Homo sapiens LAMB3 (Laminin subunit beta-3) (entries 1 to 192 of 385)

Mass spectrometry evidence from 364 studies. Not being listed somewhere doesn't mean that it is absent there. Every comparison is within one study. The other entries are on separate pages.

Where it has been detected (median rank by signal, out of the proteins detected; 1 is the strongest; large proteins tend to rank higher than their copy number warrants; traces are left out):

* N/TERT-1 keratinocytes — no. 47 of 6900 (1 study)
* OKF6/TERT1 cells — no. 38 of 4100 (1 study)
* epidermal keratinocytes — no. 44 of 2900 (3 studies, 33 to 1100)
* bronchial epithelial cells — no. 60 of 3600 (2 studies, 26 to 94)
* BPH1 cells — no. 42 of 1600 (1 study)
* SCC13 cells — no. 75 of 4400 (1 study)
* bronchial epithelial cells (Homo sapiens with Severe acute respiratory syndrome coronavirus 2) — no. 92 of 5400 (1 study)
* urothelial cells (Homo sapiens with BK polyomavirus) — no. 120 of 7500 (1 study)
* head and neck squamous cell carcinoma tumor — no. 130 of 9200 (1 study)
* lung fibroblasts on scaffold — no. 28 of 390 (1 study)
* urothelial cells — no. 120 of 7500 (1 study)
* bronchial epithelial cells (Homo sapiens with Severe acute respiratory syndrome-related coronavirus) — no. 120 of 5400 (1 study)
* luminal progenitor cells — no. 160 of 5800 (1 study)
* HPDE cells — no. 140 of 2500 (1 study)
* epithelium overlying fibroblastic foci — no. 140 of 2500 (1 study)
* N/TERT keratinocytes — no. 200 of 4700 (1 study)
* HBEC3-KT cells — no. 200 of 4600 (1 study)
* craniopharyngioma — no. 180 of 3600 (1 study)
* HBLAK cells — no. 150 of 2400 (1 study)
* skin dermal-epidermal junction — no. 99 of 920 (1 study)
* limbal epithelial stem cells — no. 220 of 4100 (1 study)
* CuFi-5 cells — no. 210 of 3700 (1 study)
* small airway — no. 190 of 2600 (1 study)
* alveoli — no. 150 of 1400 (1 study)
* amnion — no. 190 of 2100 (1 study)
* intracellular in epithelial cells (Pseudomonas aeruginosa with Homo sapiens) — no. 280 of 4200 (1 study)
* urothelial tumor cells — no. 280 of 3700 (1 study)
* HGEK-16 gingival keratinocytes (Homo sapiens with Aggregatibacter actinomycetemcomitans) — no. 270 of 3300 (1 study)
* SCC61 cells — no. 280 of 3300 (1 study)
* alveolar type 2 epithelial cells — no. 270 of 2600 (1 study)
* HaCaT cells (Homo sapiens with Human alphaherpesvirus 1) — no. 410 of 5800 (1 study)
* breast lobules — no. 160 of 900 (1 study)
* HGEK-16 gingival keratinocytes (Homo sapiens with Aggregatibacter aphrophilus) — no. 310 of 3300 (1 study)
* HGEK-16 gingival keratinocytes (Homo sapiens with Aggregatibacter aphrophilus with Aggregatibacter actinomycetemcomitans) — no. 330 of 3300 (1 study)
* RMG-1 cells — no. 300 of 2500 (1 study)
* oral squamous cell carcinoma tissue — no. 250 of 1700 (1 study)
* organotypic epidermis — no. 500 of 6700 (1 study)
* SCaBER cells — no. 450 of 5400 (1 study)
* urothelial tumoroids — no. 390 of 3800 (1 study)
* honeycomb cyst airway — no. 370 of 3500 (1 study)
* cultured breast cell line — no. 530 of 6900 (1 study)
* SCC-25 cells — no. 370 of 3300 (1 study)
* SW1990 cells — no. 550 of 7000 (1 study)
* epidermis — no. 320 of 2200 (2 studies, 270 to 380)
* Calu-3 cells — no. 650 of 7400 (2 studies, 140 to 1200)
* HGEK-16 gingival keratinocytes — no. 430 of 3100 (1 study)
* intestinal epithelial cell monolayers — no. 580 of 5500 (1 study)
* keratinocytes — no. 520 of 4100 (6 studies, 200 to 1100)
* bile duct — no. 550 of 4600 (1 study)
* patient-derived tumoroids — no. 670 of 6600 (1 study)
* VM-Cub-1 cells — no. 430 of 2400 (1 study)
* KYSE-270 cells — no. 820 of 8300 (1 study)
* CFPAC-1 cells — no. 420 of 2200 (2 studies, 280 to 560)
* SU.86.86 cells — no. 810 of 7900 (1 study)
* Calu-3 cells (Homo sapiens with Severe acute respiratory syndrome coronavirus 2) — no. 860 of 7400 (4 studies, 350 to 2100)
* OECM-1 cells — no. 840 of 6700 (1 study)
* esophageal epithelium — no. 530 of 2500 (1 study)
* pancreatic islets — no. 730 of 4700 (1 study)
* SiHa cells (Homo sapiens with Human papillomavirus type 16) — no. 670 of 3900 (1 study)
* MCF10A cells — no. 620 of 3300 (10 studies, middle half 350 to 1300)
* HPAC cells — no. 560 of 2400 (3 studies, 520 to 760)
* cartilage chondrocytes — no. 630 of 3100 (1 study)
* metastatic pancreatic ductal adenocarcinoma tumor — no. 970 of 7000 (1 study)
* SNU-C5 cells (Homo sapiens with Escherichia coli) — no. 1100 of 9100 (1 study)
* ovarian carcinoma — no. 810 of 4400 (1 study)
* kidney tubular epithelial cells — no. 1200 of 9200 (1 study)
* lung adenocarcinoma cells — no. 1100 of 7100 (2 studies, 290 to 1800)
* lung — no. 700 of 3100 (7 studies, 340 to 2500)
* oral squamous cell carcinoma — no. 870 of 4600 (1 study)
* JSQ-3 cells — no. 750 of 3300 (1 study)
* gingival epithelial cells — no. 450 of 1100 (1 study)
* esophagus — no. 1000 of 5800 (3 studies, 220 to 1600)
* epidermis of skin equivalent — no. 810 of 3700 (1 study)
* SNU-C5 cells — no. 1200 of 8000 (1 study)
* renal proximal tubular epithelial cells — no. 1200 of 7500 (1 study)
* pancreatic tumor epithelium — no. 780 of 3200 (1 study)
* tumor — no. 1100 of 6200 (1 study)
* maternal-fetal contact region — no. 490 of 1200 (1 study)
* NCI-H1568 cells — no. 1200 of 7200 (1 study)
* gingival crevicular fluid (Homo sapiens with microbial community) — no. 710 of 2500 (1 study)
* fibroblastic foci — no. 750 of 2700 (1 study)
* enteroids — no. 1200 of 6300 (1 study)
* endometrial organoids — no. 480 of 1100 (1 study)
* LM2 cells — no. 1300 of 7400 (1 study)
* dental plaque (microbial community with Homo sapiens) — no. 740 of 2500 (1 study)
* pancreatic tumor — no. 1100 of 5100 (4 studies, 720 to 1400)
* low-grade serous ovarian carcinoma cell lines — no. 1100 of 5500 (1 study)
* MFM223 and MDA-MB-231 cells — no. 1300 of 6900 (1 study)
* H441 cells — no. 1400 of 7600 (3 studies, 1300 to 2000)
* jejunal enteroids — no. 1300 of 6700 (1 study)
* A431 cells — no. 1400 of 7900 (3 studies, 1200 to 2100)
* EGI-1 cells — no. 1300 of 5800 (1 study)
* amniotic fluid — no. 690 of 1700 (2 studies, 660 to 730)
* RKO cells — no. 1400 of 7000 (5 studies, 1000 to 2500)
* renal proximal tubular epithelial cells (Homo sapiens with BK polyomavirus) — no. 1500 of 7500 (1 study)
* pancreatic cancer cell lines — no. 1000 of 3500 (1 study)
* ileal surface epithelium — no. 570 of 1100 (1 study)
* Caco-2 cells — no. 1400 of 6000 (4 studies, 890 to 2300)
* dermis — no. 760 of 1800 (2 studies, 280 to 1200)
* skin — no. 1300 of 5000 (4 studies, 720 to 2300)
* Panc 10.05 cells — no. 1300 of 5500 (1 study)
* mammary gland — no. 560 of 950 (1 study)
* PEO1 cells — no. 1500 of 6300 (1 study)
* pericytes (Homo sapiens with Severe acute respiratory syndrome coronavirus 2) — no. 1500 of 6500 (1 study)
* HaCaT cells — no. 1100 of 3200 (8 studies, middle half 550 to 1200)
* pericytes (Homo sapiens with Human immunodeficiency virus 1 with Severe acute respiratory syndrome coronavirus 2) — no. 1600 of 6500 (1 study)
* nasal mucosa — no. 1200 of 4000 (1 study)
* T24 cells — no. 1500 of 5700 (3 studies, 1500 to 5400)
* pancreatic tumor stroma — no. 870 of 1900 (1 study)
* intestinal organoid monolayers (Homo sapiens with microbial community) — no. 1600 of 6300 (1 study)
* MDA-MB-231 cells — no. 1500 of 5700 (20 studies, middle half 1200 to 2400)
* skin organoid epidermis — no. 1700 of 7100 (1 study)
* HSC-6 cells — no. 1200 of 3200 (1 study)
* AsPC-1 cells — no. 1700 of 6700 (1 study)
* DU145 cells — no. 1700 of 6200 (2 studies, 1500 to 1900)
* nasal epithelium ALI culture (Homo sapiens with Severe acute respiratory syndrome coronavirus 2) — no. 1400 of 4300 (1 study)
* choroid plexus organoids — no. 1700 of 6300 (1 study)
* SK-OV-3 cells — no. 1300 of 3400 (4 studies, 570 to 2600)
* lung tumor — no. 1500 of 4700 (5 studies, 1100 to 2700)
* jejunal mucosa — no. 1800 of 6400 (1 study)
* JHOC-5 cells — no. 1900 of 6900 (2 studies, 1200 to 2500)
* transplanted colon organoids — no. 1600 of 4700 (1 study)
* Capan-2 cells — no. 1100 of 2400 (3 studies, 500 to 2300)
* RPTEC/TERT1 cells — no. 1400 of 3300 (2 studies, 1200 to 1500)
* HT-1080 cells — no. 1700 of 5000 (5 studies, 820 to 3500)
* nasal epithelium ALI culture — no. 1600 of 4300 (1 study)
* ileum — no. 1400 of 3500 (1 study)
* pericytes — no. 1900 of 6500 (1 study)
* breast — no. 1500 of 3900 (4 studies, 190 to 2700)
* gastric cancer cell lines — no. 2100 of 7500 (1 study)
* EBC-1 cells — no. 1700 of 5000 (2 studies, 590 to 2900)
* SW48 cells — no. 1500 of 3400 (1 study)
* HPAF-II cells — no. 1600 of 3800 (2 studies, 1500 to 1700)
* liver metastasis — no. 2200 of 7000 (1 study)
* HK-2 cells (Homo sapiens with Severe acute respiratory syndrome coronavirus 2) — no. 1700 of 4300 (1 study)
* gingiva — no. 990 of 1400 (1 study)
* SKOV3-IP1 cells — no. 2100 of 6300 (1 study)
* jejunal enterocytes — no. 2100 of 6200 (1 study)
* BT-20 cells — no. 2400 of 8100 (1 study)
* trophectoderm-like cells — no. 2600 of 8600 (1 study)
* pancreatic stroma — no. 1200 of 2000 (1 study)
* LS1034 cells — no. 2500 of 7900 (1 study)
* colorectal tumor — no. 2700 of 8000 (2 studies, 2500 to 2800)
* PC-3 cells — no. 2400 of 6400 (9 studies, middle half 1400 to 2900)
* bladder cancer cell lines — no. 2100 of 4900 (1 study)
* Caco-2 cells (Homo sapiens with Severe acute respiratory syndrome coronavirus 2) — no. 2200 of 5200 (3 studies, 1000 to 2300)
* skin tumor — no. 2500 of 6500 (1 study)
* proximal tubular epithelial cells — no. 2500 of 6400 (1 study)
* pancreatic cancer cells — no. 2500 of 6300 (1 study)
* BxPC-3 cells — no. 1800 of 3300 (3 studies, 1300 to 1900)
* metastatic tumor — no. 1400 of 2100 (1 study)
* NCI-H292 cells — no. 2500 of 6000 (1 study)
* MKN45 cells — no. 1600 of 2400 (1 study)
* Caki-1 cells — no. 1500 of 2200 (1 study)
* AGS cells — no. 2400 of 5200 (2 studies, 2100 to 2800)
* liver — no. 2600 of 5800 (2 studies, 2000 to 3200)
* H1975 cells — no. 1900 of 3000 (1 study)
* DKFZ-BT40 cells — no. 2600 of 5600 (1 study)
* exocrine pancreas parenchyma — no. 1700 of 2500 (1 study)
* LM3 cells — no. 2600 of 5300 (1 study)
* U2OS cells — no. 2900 of 6700 (11 studies, middle half 2100 to 3700)
* trophoblast stem cells — no. 2600 of 5200 (2 studies, 1200 to 3900)
* SQ20B cells — no. 2000 of 3200 (1 study)
* pancreas — no. 2900 of 6300 (2 studies, 2000 to 3700)
* Ishikawa cells — no. 2400 of 3900 (1 study)
* low-grade serous ovarian cancer cells — no. 2200 of 3400 (1 study)
* ovarian tumor — no. 3300 of 7300 (3 studies, 2800 to 4900)
* colon goblet cells — no. 3200 of 6800 (1 study)
* PNT1A cells — no. 2900 of 5300 (1 study)
* CD4+ T cells — no. 3500 of 7700 (1 study)
* colon — no. 2800 of 4800 (3 studies, 2800 to 3700)
* OV81.2 cells — no. 3400 of 7200 (1 study)
* HT-29 cells — no. 3800 of 8300 (4 studies, 2600 to 5400)
* DLD-1 cells — no. 3700 of 7800 (4 studies, 1500 to 5800)
* placenta barrier model — no. 3500 of 7000 (1 study)
* GP2d cells — no. 3400 of 6700 (1 study)
* LS180 cells — no. 4400 of 11000 (1 study)
* KM12 cells — no. 3100 of 5500 (2 studies, 2900 to 3400)
* pancreatic duct-like organoids — no. 2800 of 4200 (1 study)
* colon cancer cells — no. 3400 of 6100 (1 study)
* colorectal adenoma — no. 3100 of 5200 (2 studies, 3000 to 3300)
* RPMI 8226 cells — no. 3100 of 4900 (1 study)
* OE33 cells — no. 3200 of 5500 (1 study)
* HCT116 cells — no. 3700 of 7000 (10 studies, middle half 3400 to 4000)
* 22Rv1 cells — no. 3200 of 5100 (2 studies, 3100 to 3400)
* melanoma — no. 3800 of 7300 (1 study)
* Huh7 cells — no. 4400 of 9000 (2 studies, 1500 to 7300)
* tonsil — no. 3300 of 5000 (1 study)
* colon organoids — no. 4000 of 7500 (1 study)
* colorectal cancer organoids — no. 3700 of 6300 (2 studies, 3700 to 3800)
* breast tumor — no. 3500 of 5400 (2 studies, 2600 to 4400)
* MCF7 cells — no. 4000 of 7000 (6 studies, 180 to 4900)